**Protein composition of decellularized stomach matrix hydrogel from young pigs**

Here, stomach tissue from 2-month-old piglets was decellularized and converted into an extracellular matrix hydrogel for gastric organoid culture. The study compared such matrices with those from 6-month-old pigs to see how donor age affects matrix composition. Label-free mass spectrometry was used to measure the proteins.

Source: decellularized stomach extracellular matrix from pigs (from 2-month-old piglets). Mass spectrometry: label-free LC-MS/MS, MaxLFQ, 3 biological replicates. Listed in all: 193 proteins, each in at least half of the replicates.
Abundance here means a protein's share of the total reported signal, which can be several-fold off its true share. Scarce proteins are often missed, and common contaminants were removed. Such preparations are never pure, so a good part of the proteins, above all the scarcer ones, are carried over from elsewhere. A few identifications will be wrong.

1. COL6A3 Uncharacterized protein | 34%
2. COL6A2 Collagen type VI alpha 2 chain | 11%
3. FBN1 Fibrillin-1 | 6%
4. MYH11 Myosin-11 | 5.7%
5. LOC100623720 Collagen type VI alpha 1 chain | 5.2%
6. COL6A5 Uncharacterized protein | 4.8%
7. ACTG2 Uncharacterized protein | 3%
8. DES Desmin | 2.8%
9. COL12A1 Uncharacterized protein | 2.1%
10. HSPG2 Uncharacterized protein | 1.8%
11. DCN Decorin | 1.5%
12. COL14A1 Uncharacterized protein | 1.3%
13. POSTN Uncharacterized protein | 1%
14. TPM1 Tropomyosin alpha-1 chain | 0.98%
15. TGM2 Uncharacterized protein | 0.88%
16. CNN1 Calponin-1 | 0.7%
17. EEF1A1 Elongation factor 1-alpha | 0.68%
18. LUM Uncharacterized protein | 0.64%
19. FLNA Uncharacterized protein | 0.63%
20. BGN Biglycan | 0.61%
21. TGFBI Transforming growth factor-beta-induced protein ig-h3 | 0.53%
22. ASPN Uncharacterized protein | 0.5%
23. TAGLN Transgelin | 0.49%
24. TUBA1B Tubulin alpha-1B chain | 0.48%
25. MYL6 Myosin light polypeptide 6 | 0.44%
26. LAMC1 Uncharacterized protein | 0.42%
27. FGB Fibrinogen beta chain | 0.41%
28. FLNC Uncharacterized protein | 0.39%
29. TPM2 Uncharacterized protein | 0.38%
30. FN1 Uncharacterized protein | 0.38%
31. ELN Uncharacterized protein | 0.38%
32. FGG Uncharacterized protein | 0.34%
33. CALD1 Uncharacterized protein | 0.34%
34. EMILIN1 Uncharacterized protein | 0.34%
35. PRELP Uncharacterized protein | 0.33%
36. LAMB2 Uncharacterized protein | 0.32%
37. ACTB Actin, cytoplasmic 1 | 0.31%
38. TUBB Tubulin beta chain | 0.31%
39. MYL9 Myosin regulatory light polypeptide 9 | 0.31%
40. LAMA5 Uncharacterized protein | 0.3%
41. P62802 Histone H4 | 0.3%
42. MFAP4 Uncharacterized protein | 0.29%
43. COL1A1 Uncharacterized protein | 0.24%
44. FGA Fibrinogen alpha chain | 0.23%
45. HIST2H2AC Histone H2A | 0.2%
46. SYNM Synemin | 0.19%
47. P12067 Lysozyme C-1 | 0.18%
48. TLN1 Talin-1 | 0.17%
49. TNC Tenascin | 0.16%
50. HNRNPK Uncharacterized protein | 0.16%
51. LMNA Prelamin-A/C | 0.16%
52. SLC25A4 Uncharacterized protein | 0.16%
53. CSRP1 Uncharacterized protein | 0.15%
54. TINAGL1 Uncharacterized protein | 0.13%
55. FBN2 Uncharacterized protein | 0.13%
56. LOC110261669 Histone H2B | 0.12%
57. MDH2 Malate dehydrogenase, mitochondrial | 0.12%
58. NID1 Uncharacterized protein | 0.12%
59. VIM Vimentin | 0.12%
60. HSPB1 Heat shock protein beta-1 | 0.12%
61. PDLIM7 Uncharacterized protein | 0.11%
62. HSPB6 Uncharacterized protein | 0.1%
63. ANXA2 Annexin A2 | 0.099%
64. COL4A2 Uncharacterized protein | 0.099%
65. ALDOA Fructose-bisphosphate aldolase | 0.095%
66. FHL1 Uncharacterized protein | 0.093%
67. H3-3A Histone H3.3 | 0.092%
68. EFEMP1 Uncharacterized protein | 0.089%
69. SORBS1 Uncharacterized protein | 0.08%
70. ACTA1 Actin, alpha skeletal muscle | 0.079%
71. TPM3 Tropomyosin alpha-3 chain | 0.077%
72. FBLN5 Uncharacterized protein | 0.077%
73. MYH9 Uncharacterized protein | 0.076%
74. PCBP1 Uncharacterized protein | 0.075%
75. VCL Vinculin | 0.074%
76. SYNPO2 Uncharacterized protein | 0.066%
77. FMOD Fibromodulin | 0.063%
78. HNRNPA2B1 Uncharacterized protein | 0.062%
79. TPM4 Tropomyosin alpha-4 chain | 0.061%
80. SERPINH1 Uncharacterized protein | 0.061%
81. HIST1H1E Histone cluster 1 H1 family member e | 0.06%
82. YWHAZ Uncharacterized protein | 0.059%
83. MYLK Myosin light chain kinase, smooth muscle | 0.058%
84. SMTN Uncharacterized protein | 0.057%
85. DPYSL2 Uncharacterized protein | 0.056%
86. OGN Osteoglycin/mimecan | 0.054%
87. COL3A1 Uncharacterized protein | 0.053%
88. LAMA4 Uncharacterized protein | 0.052%
89. COL15A1 Uncharacterized protein | 0.05%
90. DPT Dermatopontin | 0.049%
91. PALLD Uncharacterized protein | 0.047%
92. LMOD1 Uncharacterized protein | 0.046%
93. TUBB4B Tubulin beta chain | 0.046%
94. FBLN1 Fibulin-1 | 0.044%
95. LPP Uncharacterized protein | 0.043%
96. GAPDH Glyceraldehyde-3-phosphate dehydrogenase | 0.041%
97. IDH2 Isocitrate dehydrogenase [NADP], mitochondrial | 0.04%
98. NID2 Uncharacterized protein | 0.035%
99. GSN Gelsolin | 0.035%
100. COL1A2 Uncharacterized protein | 0.034%
101. I3LPY1 Uncharacterized protein | 0.032%
102. EHD2 Uncharacterized protein | 0.03%
103. LTBP4 Uncharacterized protein | 0.03%
104. PKM Pyruvate kinase | 0.03%
105. TUBA1A Tubulin alpha-1A chain | 0.029%
106. MYO1C Uncharacterized protein | 0.029%
107. DPYSL3 Uncharacterized protein | 0.028%
108. ACTN1 Uncharacterized protein | 0.028%
109. ATP5F1A ATP synthase F(1) complex subunit alpha, mitochondrial | 0.026%
110. HADHA Trifunctional enzyme subunit alpha, mitochondrial | 0.025%
111. SLC25A6 ADP/ATP translocase 3 | 0.025%
112. SORBS2 Sorbin and SH3 domain-containing protein 2 | 0.024%
113. PGC Gastricsin | 0.024%
114. PCBP2 Uncharacterized protein | 0.023%
115. SEPT7 Septin | 0.022%
116. YWHAE Uncharacterized protein | 0.022%
117. HSPA1B/HSPA1A/HSPA6 Heat shock 70 kDa protein 1B | 0.022%
118. NDUFA4 Uncharacterized protein | 0.021%
119. LOC733637 Myosin light chain 12A | 0.019%
120. AHNAK Uncharacterized protein | 0.019%
121. S100A11 Protein S100-A11 | 0.019%
122. HNRNPH1 Uncharacterized protein | 0.018%
123. CYCS Cytochrome c | 0.018%
124. SEPT2 Septin-2 | 0.018%
125. KRT8 Uncharacterized protein | 0.017%
126. ZYX Uncharacterized protein | 0.017%
127. FUS Uncharacterized protein | 0.017%
128. LTBP1 Uncharacterized protein | 0.017%
129. TPPP3 Uncharacterized protein | 0.017%
130. SET Uncharacterized protein | 0.016%
131. PPIB Peptidyl-prolyl cis-trans isomerase | 0.015%
132. HNRNPU Heterogeneous nuclear ribonucleoprotein U | 0.015%
133. HBB Hemoglobin subunit beta | 0.015%
134. LOXL1 Uncharacterized protein | 0.015%
135. PLG Plasminogen | 0.014%
136. COL18A1 Uncharacterized protein | 0.014%
137. HNRNPD Uncharacterized protein | 0.013%
138. HNRNPA3 Uncharacterized protein | 0.013%
139. PLEC Uncharacterized protein | 0.013%
140. LOC100620249 Pepsin B | 0.013%
141. EEF2 Uncharacterized protein | 0.013%
142. PTBP1 Polypyrimidine tract-binding protein 1 | 0.012%
143. APOA1 Apolipoprotein A-I | 0.012%
144. TGFB1I1 Uncharacterized protein | 0.012%
145. CNN2 Calponin-2 | 0.012%
146. MAPRE1 Microtubule-associated protein RP/EB family member 1 | 0.012%
147. PYGB Alpha-1,4 glucan phosphorylase | 0.012%
148. TUBB2B Tubulin beta chain | 0.011%
149. MSN/RDX Moesin | 0.011%
150. COX6B Cytochrome c oxidase subunit | 0.01%
151. SFPQ Uncharacterized protein | 0.01%
152. TUBB6 Tubulin beta chain | 0.0092%
153. ARHGDIA Rho GDP dissociation inhibitor alpha | 0.0091%
154. RPSA Small ribosomal subunit protein uS2 | 0.009%
155. LOX Protein-lysine 6-oxidase | 0.0085%
156. TUFM Elongation factor Tu | 0.0083%
157. ITGB1 Integrin beta-1 | 0.0083%
158. VWA1 Uncharacterized protein | 0.0082%
159. tkt Transketolase | 0.008%
160. GOT2 Aspartate aminotransferase, mitochondrial | 0.0079%
161. ECM1 Uncharacterized protein | 0.0077%
162. ACTN4 Uncharacterized protein | 0.0076%
163. CRYAB Alpha-crystallin B chain | 0.0074%
164. RPLP0 Large ribosomal subunit protein uL10 | 0.007%
165. LOC110255185 C-type lectin domain-containing protein | 0.0069%
166. AGR2 Uncharacterized protein | 0.0066%
167. RPL4 60S ribosomal protein L4 | 0.0058%
168. CAVIN1 Uncharacterized protein | 0.0057%
169. RPL7A Large ribosomal subunit protein eL8 | 0.0056%
170. K7GSF1 Uncharacterized protein | 0.0055%
171. RPL9 Uncharacterized protein | 0.0055%
172. PDLIM3 PDZ and LIM domain protein 3 | 0.0055%
173. CFL1 Cofilin-1 | 0.0053%
174. C4A Uncharacterized protein | 0.0053%
175. CALM2 Uncharacterized protein | 0.0053%
176. CAMK2D Calcium/calmodulin-dependent protein kinase type II subunit delta | 0.0053%
177. SEC24D Uncharacterized protein | 0.0053%
178. ILK Uncharacterized protein | 0.0052%
179. CTNNB1 Uncharacterized protein | 0.0052%
180. PLIN4 Uncharacterized protein | 0.0051%
181. RPL6 Large ribosomal subunit protein eL6 | 0.0045%
182. RPS2 Uncharacterized protein | 0.0041%
183. ATP5PO ATP synthase peripheral stalk subunit OSCP, mitochondrial | 0.004%
184. SEC31A Uncharacterized protein | 0.0037%
185. HSD17B10 Uncharacterized protein | 0.0034%
186. RPS7 40S ribosomal protein S7 | 0.0034%
187. STAT1 Signal transducer and activator of transcription 1 | 0.0031%
188. GSR Glutathione reductase | 0.0028%
189. EPX Eosinophil peroxidase | 0.0025%
190. DCLK1 Uncharacterized protein | 0.0024%
191. PPIA Peptidyl-prolyl cis-trans isomerase A | 0.0023%
192. RPS3 Small ribosomal subunit protein uS3 | 0.0017%
193. CORO1C Coronin | 0.0017%

Collagen VI chains and fibrillin-1 lead the list, with perlecan, collagens XII and XIV, decorin and periostin also prominent. Smooth-muscle proteins such as myosin-11, desmin and calponin remain from the muscular wall of the stomach.